# CBX6 Chromobox protein homolog 6 in Homo sapiens

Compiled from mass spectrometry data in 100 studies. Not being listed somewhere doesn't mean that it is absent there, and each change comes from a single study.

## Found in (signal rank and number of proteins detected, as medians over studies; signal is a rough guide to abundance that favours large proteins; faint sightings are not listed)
SK-MEL-2 cells; #2300 of 8000 (1 study)
NCI-H2030 cells; #2400 of 7900 (1 study)
SK-MEL-147 cells; #2600 of 8000 (1 study)
colon cancer cells; #2300 of 6100 (1 study)
BLM cells; #3000 of 7700 (1 study)
LPS141 cells; #3300 of 8200 (1 study)
A431 cells; #3400 of 7900 (1 study)
D283 Med cells; #4000 of 9600 (1 study)
HFFF-TERT fibroblasts (Homo sapiens with human cytomegalovirus); #3100 of 5800 (1 study)
Jurkat cells; #3900 of 7500 (1 study)
foreskin fibroblasts; #4400 of 9000 (1 study)
LNCaP cells; #3900 of 6600 (3 studies, 3800 to 5900)
RKO cells; #3800 of 5900 (3 studies, 3100 to 4700)
NCI-H1975 cells; #4400 of 7900 (1 study)
fibroblasts; #4200 of 7500 (2 studies, 4200 to 4300)
fibroblasts (Homo sapiens with Murine respirovirus); #4200 of 7300 (1 study)
OV231 cells; #4200 of 7200 (1 study)
skin tumor; #4000 of 6500 (1 study)
iPSC-derived retinal pigment epithelium; #4400 of 7600 (1 study)
IMR-90 cells; #4400 of 7500 (1 study)
HT-1080 cells; #4600 of 8200 (1 study)
HEK293 cells; #4700 of 8500 (8 studies, middle half 4700 to 5300)
HEK293T cells; #4800 of 8300 (6 studies, 2000 to 6700)
MCF7 cells; #4800 of 8000 (5 studies, 3300 to 5400)
valve interstitial cells; #4700 of 7600 (1 study)
ARPE-19 cells; #5000 of 8300 (1 study)
NCI-H929 cells; #5100 of 8500 (1 study)
aortic endothelial cells; #5100 of 8600 (1 study)
HCT116 cells; #5300 of 9000 (3 studies, 4000 to 5600)
T-REx-293 cells; #5300 of 8900 (1 study)
JJN-3 cells; #5200 of 8400 (1 study)
A549 cells; #5100 of 7900 (1 study)
prostate cancer cells; #5700 of 9600 (1 study)
22Rv1 cells; #5000 of 7300 (1 study)
RC-K8 cells; #5200 of 7800 (1 study)
TT cells; #5400 of 8100 (1 study)
embryoid bodies; #5700 of 9000 (1 study)
Flp-In T-REx 293 cells; #5500 of 8300 (1 study)
embryonic stem cells; #5800 of 9000 (1 study)
U2OS cells; #5900 of 9300 (2 studies, 5100 to 6700)
SK-MEL-28 cells; #6500 of 11000 (1 study)
HMC3 cells; #5700 of 8200 (1 study)
Merkel cell carcinoma xenograft tumor (Homo sapiens with Mus musculus); #6500 of 11000 (1 study)
A375 cells; #6100 of 9000 (1 study)
1321N1 cells; #6700 of 11000 (1 study)
LS180 cells; #6700 of 11000 (1 study)

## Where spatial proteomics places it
nucleus; U2OS cells, NCI-H1568 cells, NCI-H1975 cells, NCI-H2009 cells, NCI-H727 cells, Flp-In 293 cells, CFBE41o- cells
high-density nucleosol, including ribosome; HCC827 cells, MCF7 cells, NCI-H322 cells, U251 cells

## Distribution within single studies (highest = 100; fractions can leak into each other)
BT-549 cells 100, MCF7 cells 70, HCC1937 cells 60, HCC70 cells 58, down to HCC1187 cells 52
HCC1143 cells 100, MCF7 cells 69, BT-20 cells 64, CAL-51 cells 53, down to SUM149PT cells 33
SUM185PE cells 100, HCC2157 cells 93, MDA-MB-453 cells 75, BT-549 cells 67, down to MDA-MB-468 cells 51
foreskin fibroblasts 100, embryoid bodies 54, embryonic stem cells 49
MHH-CALL-4 cells 100, TMD5 cells 90, COG-LL-394h cells 89, Kasumi-10 cells 73, down to RPMI-8402 cells 20
HLF cells 100, HepG2 cells 70, PH5CH hepatocytes 57
SK-MEL-2 cells 100, NCI-H2030 cells 100, SK-MEL-147 cells 80, BLM cells 61, down to NCI-H1975 cells 30
HLF cells 100, HepG2 cells 70, PH5CH cells 57, PH5CM-LTb1 cells 15, down to PH5CH-LTm cells 6
GIN8 cells 100, GIN28 cells 22

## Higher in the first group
primary B cells isolated from human peripheral blood and cultured | EBV infection (2 days) vs uninfected | 1.4x (n=3)
cultured human cells (FamC set) | Torin vs DMSO | 1.4x (n=4)
cultured human cells (FamB set) | Torin vs DMSO | 1.5x (n=4)
human Flp-In T-REx HEK293 cells inducibly expressing V5-FLAG-tagged GCase or empty vector | E326K GCase overexpression vs empty vector | 1.5x (n=2)
human HEK293T cells | MG132 vs DMSO in complete medium | 2.8x (n=4)
human HEK293T cells | MG132 vs DMSO in cysteine-free medium | 2.6x (n=4)
human HFFF-TERT fibroblasts | MG132 (from 2 h after infection) vs no MG132, in vaccinia virus infection at 12 h | 4.4x (n=3)
human IMR90 lung fibroblasts | 8 uM Bortezomib (4 h) vs untreated, proliferative cells | 2.8x (n=4)
human IMR90 lung fibroblasts | 8 uM Bortezomib (4 h) vs untreated, senescent cells | 2.6x (n=4)
human induced pluripotent stem cells differentiated into keratinocytes in culture | day 17 of differentiation vs day 0 | quantified only in Day 17 (n=5)
human JMSU1 bladder cancer cells | erdafitinib-resistant vs parental | 2x (n=3)
human KM-12 colorectal cancer cells | 100 nM CG-428 (2 h) vs DMSO | 1.7x (n=3)
human MCF7 breast cancer cells | long-term estrogen-deprived (LTED) vs parental, both serum-starved and unstimulated | 2.2x (n=3)
human MCF7 breast cancer cells | long-term estrogen-deprived (LTED) cells in their own estrogen-free medium vs parental cells in normal medium | 3.2x (n=3)
human MCF7 breast cancer cells | long-term estrogen deprivation vs parental regular medium | 3.8x (n=3)
human MDA-MB-231 breast cancer cells | WEHI-092 (6 h) vs DMSO | 3.5x (n=5)
human SH-SY5Y neuroblastoma cells | differentiation for 10 days vs undifferentiated, wild type | 2.9x (n=3)

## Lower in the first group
human A549 lung epithelial cells | A. baumannii outer membrane vesicles (100 μg/ml, 3 h) vs PBS | 1.6x (n=5)
adrenal gland tissue from children | adrenocortical tumour vs normal adrenal tissue | 1.6x (n=32)
surgically resected breast tissue from patients with triple-negative breast cancer | triple-negative breast tumor vs matched adjacent non-tumor tissue | 2.1x (n=9)
human Calu-3 cells | SARS-CoV-2 infection (24 h) vs mock | 3.2x (n=3)
cultured human cells | covalent PIN1 inhibitor CL41 vs DMSO | 1.5x (n=2)
embryoid bodies differentiated from human HS980 embryonic stem cells vs human HS980 embryonic stem cells | embryoid body differentiation vs undifferentiated stem cells | 1.3x (n=3)
human HCT116 colorectal cancer cells | BRG1 knockout after 8 months vs early time point | 1.4x (n=2)
human HCT116 cells with auxin-inducible degron-tagged UPF1 | auxin-induced UPF1 depletion (24 h) vs DMSO | 1.7x (n=4)
human HEK293T cells | chronic heat stress 39 °C for 4 days vs 37 °C, wild type | 1.8x (n=3)
human HEK293T cells | chronic heat stress 39 °C for 1 day vs 37 °C, Hsp90α knockout | 2.2x (n=3)
NP-40-insoluble fraction of human IMR90 lung fibroblasts | replicative senescent vs proliferative | 1.5x (n=4)
NP-40-insoluble fraction of human IMR90 lung fibroblasts | replicative senescent vs proliferative, both ATP-supplemented | 1.6x (n=4)
proliferative early-passage human IMR90 lung fibroblasts | Inflachromene (5 days) vs untreated | 1.8x (n=3)
human induced pluripotent stem cells 201B7 vs human dermal fibroblasts HDF1388 in culture | iPSC 201B7 vs parental dermal fibroblasts | quantified only in Fibroblasts (n=3)
human LNCaP cells grown in charcoal-stripped serum medium | 10 nM R1881 vs ethanol vehicle | 1.7x (n=3)
human LNCaP cells | compound T (48 h) vs DMSO | 2.2x (n=3)
human MM.1S multiple myeloma cells | E14 (1 µM, 18 h) vs DMSO | 2.4x (n=4)
hSYN1::dTomato-positive cells FACS-sorted from telencephalic organoids grown from human H9 dual reporter stem cells | day 120 vs day 40 in hSYN1::dTomato+ neurons | 1.5x (n=3)
human PaTu-8902 pancreatic cancer cells | 5 uM brequinar (7 days) vs DMSO | 1.4x (n=3)
human ReNcell neural stem cells differentiated into neurons | day 18 vs day 0 of neuronal induction, 2D culture | 1.6x (n=2)
in vitro differentiated human SGBS adipocytes | rosiglitazone vs DMSO (8 days) | 2.2x (n=3)
human U251 glioblastoma cells under continuous temozolomide treatment | temozolomide for 6 days vs untreated | 1.5x (n=5)
human VCaP prostate cancer cells after 2 days in hormone-deprived medium | 1 nM R1881 for 14 h vs DMSO | 2.1x (n=3)
human VCaP prostate cancer cells after 2 days in hormone-deprived medium | 1 nM R1881 for 28 h vs DMSO | 1.9x (n=3)
tissue-engineered human veins | reconditioning with whole blood vs decellularized | 1.4x (n=15)

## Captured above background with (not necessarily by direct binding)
engineered vascular tissues (fibrin-based 3D hydrogels) from primary human aortic smooth muscle cells, deglycosylated | guanidine-extracted ECM-enriched fraction vs tissue lysis buffer soluble fraction | 5.5x (n=7)
anti-RING1B pull-downs from human fibroblasts vs anti-IgG pull-downs from human fibroblasts | RING1B pull-down vs IgG control, cycling cells | quantified only in Cycling RING1B (n=3)
anti-RING1B pull-downs from human fibroblasts vs anti-IgG pull-downs from human fibroblasts | RING1B pull-down vs IgG control, quiescent cells | quantified only in Quiescent RING1B (n=3)
tagged-bait pull-downs from human Flp-In T-REx 293 cells | ADAR1 p110 wild-type bait vs GFP control bait, no interferon | quantified only in p110 WT untreated (n=3)
tagged-bait pull-downs from human Flp-In T-REx 293 cells | ADAR1 p110 wild-type bait vs GFP control bait, interferon treated | quantified only in p110 WT IFN (n=3)
Strep-HA-tag pull-downs from doxycycline-induced human HEK293 Flp-In T-REx cells | N-terminally tagged UBASH3B pull-down vs GFP control pull-down | 4.6x (n=3)
human 293T cells | organic solvent extraction followed by Ti4+-IMAC capture vs total cell lysate | quantified only in Ti4+-IMAC capture (n=3)
native mononucleosome chromatin immunoprecipitates from human HEK293T cells | VPS72 antibody IP vs GFP antibody IP | quantified only in VPS72 IP (n=2)

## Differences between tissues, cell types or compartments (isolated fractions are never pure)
Homo sapiens CD4+ T cells | nucleus vs cytosol, resting cells | 4.4x higher (n=3)
Homo sapiens | foreskin fibroblasts vs H9 embryonic stem cells | 2x higher (n=3)
Homo sapiens foreskin fibroblasts | nuclear vs cytoplasmic fraction, mock-infected | quantified only in Nucleus mock (n=3)

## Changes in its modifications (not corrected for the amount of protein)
S107 phosphorylation (O95503): human SU-DHL-4 cells | additional 10% serum (10 min) vs untreated | 10x higher (n=4)
S143 phosphorylation (O95503): human cardiac myocytes (HCM) in culture | 10% serum (10 min) vs untreated | 5.1x higher (n=4)
S143 phosphorylation (O95503): human DLD-1 cells | 10% serum (10 min) vs untreated | 2.8x higher (n=4)
S143 phosphorylation (O95503): human ML-1 cells | 10% serum (10 min) vs untreated | 4.8x higher (n=4)
S143 phosphorylation (O95503): human MM.1S multiple myeloma cells | 18 nM carfilzomib (24 h) vs DMSO | 10x higher (n=3)
S143 phosphorylation (O95503): human pancreatic ductal adenocarcinoma cells | copanlisib plus subasumstat (24 h) vs vehicle control (24 h) | 2.2x higher (n=3)
S15 phosphorylation (O95503): human ML-1 cells | 10% serum (10 min) vs untreated | 2x higher (n=4)
S151 phosphorylation (O95503): human cardiac myocytes (HCM) in culture | 10% serum (10 min) vs untreated | 4x higher (n=4)
S246 phosphorylation (O95503): human cardiac myocytes (HCM) in culture | 10% serum (10 min) vs untreated | 1.9x lower (n=4)
S246 phosphorylation (O95503): human PANC-1 pancreatic carcinoma cells | vvDD-IL2 vaccinia virus infection vs mock | 3x lower (n=4)
S276 phosphorylation (O95503): human pancreatic ductal adenocarcinoma cells | copanlisib plus subasumstat (24 h) vs vehicle control (24 h) | 2.1x higher (n=3)
S280 phosphorylation (O95503): human BT-474 cells | 10% serum (10 min) vs untreated | 60x higher (n=4)
S280 phosphorylation (O95503): human PANC-1 pancreatic carcinoma cells | vvDD-IL2 vaccinia virus infection vs mock | 2x lower (n=4)
S301 phosphorylation (O95503): human BT-474 cells | 10% serum (10 min) vs untreated | 11x higher (n=4)
S301 phosphorylation (O95503): human retinal pigment epithelial cells | USP7 inhibitor (2 h) vs untreated | 1.5x higher (n=3)
S301 phosphorylation (O95503): human retinal pigment epithelial cells | USP7 inhibitor (4 h) vs untreated | 1.9x higher (n=2)
S301 phosphorylation (O95503): human RPE1 epithelial cells | DYRK1B-SFB overexpression (doxycycline, 36 h) vs DYRK1B control line | 1.8x higher (n=2)
S301 phosphorylation (O95503): human skin-derived mast cells cultured from skin | SCF (30 min) vs untreated | 1.7x higher (n=3)
S301 phosphorylation (O95503): human skin-derived mast cells cultured from foreskin tissue | SCF (30 min) vs untreated | 1.7x higher (n=3)
T282 phosphorylation (O95503): human OVCAR5 ovarian cancer cells | cisplatin for 24 h vs untreated, V5-CT45 cells | 2.2x higher (n=4)